**Mus musculus Irf5, Interferon regulatory factor 5**

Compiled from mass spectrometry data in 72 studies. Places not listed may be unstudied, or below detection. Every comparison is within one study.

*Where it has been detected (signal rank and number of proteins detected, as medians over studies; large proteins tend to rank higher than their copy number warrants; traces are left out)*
- MutuDC cells — no. 980 of 6400 (1 study)
- activated B cells — no. 1400 of 7800 (2 studies, 1200 to 1600)
- bone marrow monocytes — no. 1100 of 4100 (1 study)
- marginal zone B cells — no. 1500 of 4900 (1 study)
- splenic marginal zone B cells — no. 1500 of 4900 (1 study)
- bone marrow-derived macrophages — no. 1800 of 6100 (9 studies, middle half 1600 to 2100)
- cultured microglia — no. 1900 of 7000 (1 study)
- preosteoclasts — no. 1700 of 5600 (1 study)
- bone marrow-derived dendritic cells — no. 1300 of 3200 (1 study)
- spinal cord macrophages — no. 2200 of 8400 (1 study)
- B cells — no. 1900 of 6000 (3 studies, 1300 to 2300)
- peritoneal macrophages — no. 2000 of 6800 (1 study)
- microglia — no. 2000 of 6100 (8 studies, middle half 1900 to 2200)
- RAW264.7 cells — no. 1800 of 5300 (3 studies, 1800 to 2700)
- spleen B cells — no. 2000 of 5900 (2 studies, 1800 to 2200)
- splenic red pulp macrophages — no. 2300 of 6400 (1 study)
- J774A.1 cells — no. 2400 of 5900 (1 study)
- spleen — no. 2800 of 7100 (8 studies, middle half 2600 to 3000)
- immortalized macrophages — no. 2300 of 4900 (1 study)
- RAW264.7 cells (Mus musculus with Streptococcus suis) — no. 1700 of 2800 (1 study)
- IMG microglial cells — no. 3000 of 7700 (2 studies, 2600 to 3300)
- intestine — no. 3200 of 8000 (1 study)
- immortalized bone marrow-derived macrophages — no. 2600 of 5100 (3 studies, 2400 to 3900)
- peritoneal exudate cells — no. 2500 of 4700 (1 study)
- N9 microglia — no. 3000 of 6300 (1 study)
- gonadal white adipocytes — no. 3700 of 7600 (1 study)
- forearm bone — no. 3500 of 6400 (1 study)
- femur — no. 3400 of 6200 (1 study)
- peritoneal mast cells — no. 3000 of 4700 (1 study)
- pelvis — no. 3600 of 6100 (1 study)
- blood myeloid cells — no. 3600 of 6000 (1 study)
- BMA3.1A7 cells — no. 3400 of 5500 (1 study)
- BV-2 cells — no. 3900 of 6200 (3 studies, 2100 to 3900)
- AML cells — no. 3800 of 5600 (1 study)
- diaphragm — no. 4000 of 6100 (1 study)
- bone marrow inflammatory monocytes — no. 4300 of 6700 (1 study)
- visceral adipose tissue — no. 5100 of 8700 (1 study)
- liver — no. 5300 of 7900 (5 studies, 3600 to 5600)
- blood progenitor cells — no. 5800 of 8300 (1 study)
- subcutaneous adipose tissue — no. 5900 of 8700 (1 study)

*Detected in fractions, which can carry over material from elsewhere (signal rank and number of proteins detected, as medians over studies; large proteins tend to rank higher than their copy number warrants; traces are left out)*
- liver, extracellular matrix — no. 570 of 2800 (1 study)
- bone marrow, cytoplasm — no. 990 of 7300 (1 study)

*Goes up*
- B cells purified from lymph nodes of adult C57BL/6 mice; anti-CD40 (40 h) vs naive: 1.5-fold (n=3)
- FACS-sorted blood progenitor cells from mice; GATA-2 -77 enhancer mutant vs wild type: 1.9-fold (n=3)
- cytoplasmic fraction of bone marrow cells from INR leukemic mice co-cultured with bone marrow endothelial cells; Compound 27 Elovl1 inhibitor (5 days) vs vehicle: 3.5-fold (n=3)
- sorted CD45-intermediate B220-intermediate IgM-negative pro- and pre-B cell precursors from bone marrow of mice; leukemia with heterozygous mutant IL7R vs control pro/pre-B cells: 3.4-fold (n=3)
- in vitro activated cytotoxic T lymphocytes from mouse, maintained in IL-2; Usp30 knockout vs wild type, both restimulated with anti-CD3 for 4.5 h plus cycloheximide: 2.1-fold (n=4)
- medium conditioned for 24 h by gonadal white adipose tissue adipocytes from high-fat-diet-fed mice; medium from Atg7 knockout adipocytes vs medium from wild type adipocytes, both on high-fat diet: 1.6-fold (n=4)
- lung tissue of mice; bleomycin-induced fibrosis at day 28 vs healthy day 0: 1.9-fold (n=4)
- macrophages differentiated in culture from mouse Hoxb8 progenitors with M-CSF; LPS (100 ng/ml, 24 h) vs untrained: 1.9-fold (n=4)
- macrophages differentiated in culture from mouse Hoxb8 progenitors with M-CSF; poly(I:C) (10 µg/ml, 24 h) vs untrained: 2.3-fold (n=4)
- cultured primary mouse mast cells; IgE and IL-33 vs untreated: 2.1-fold (n=4)
- cultured primary mouse mast cells; IgE, IL-4 and IL-33 vs untreated: 1.9-fold (n=4)
- phagosomes isolated from RAW264.7 mouse macrophages; IFN-γ activation vs resting: 3.1-fold (n=3)
- spleen of C57BL/6J mice; 4 weeks vs 1 week of age: 2.9-fold (n=10)
- in vitro polarised CD4+ T cells from spleen and lymph nodes of mice; pathogenic Th2 (TSLP + anti-GITR) vs classical Th2 polarisation, in HDAC1 knockout cells: 1.8-fold (n=4)

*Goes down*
- splenic CD23+ B cells from mice, purified and stimulated in vitro; TLR9 ligand added vs none, in wild-type B cells stimulated with anti-IgM and anti-CD40: 1.6-fold (n=4)
- splenic CD23+ B cells from mice, purified and stimulated in vitro; TLR9 ligand added vs none, in Rock1 knockout B cells stimulated with anti-IgM and anti-CD40: 1.6-fold (n=4)
- membrane fraction of bone marrow cells from INR leukemic mice co-cultured with bone marrow endothelial cells; Compound 27 Elovl1 inhibitor (7 days) vs vehicle: 1.6-fold (n=3)
- mouse Hepa1-6 hepatoma cells; 6-AN/Cys@ZIF-8 (24 h) vs untreated: quantified only in control (n=4)
- immortalized adult-derived mouse microglial (IMG) cells; Kdm5b knockout pool vs wild type: 1.5-fold (n=3)
- immortalized adult-derived mouse microglial (IMG) cells; Kdm5b knockout pool vs wild type, both untreated: 1.5-fold (n=3)
- immortalized adult-derived mouse microglial (IMG) cells; Kdm5b knockout pool vs wild type, both with LPS for 24 h: 1.6-fold (n=3)
- immortalized mouse macrophages (wild type); LPS (6 h) vs untreated: 2.4-fold (n=3)
- immortalized mouse macrophages (wild type); LPS (24 h) vs untreated: 1.9-fold (n=3)
- subcutaneous white adipose tissue of male C57BL/6J mice; cold (5 °C) vs thermoneutral (30 °C), 3 weeks: 2.3-fold (n=5)

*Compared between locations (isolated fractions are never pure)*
- Mus musculus bone marrow monocytes; CD11b-high vs CD11b-low precursors, both from control mice: 1.6-fold higher (n=4)
- Mus musculus; pDC vs cDC1: 2.4-fold lower (n=4)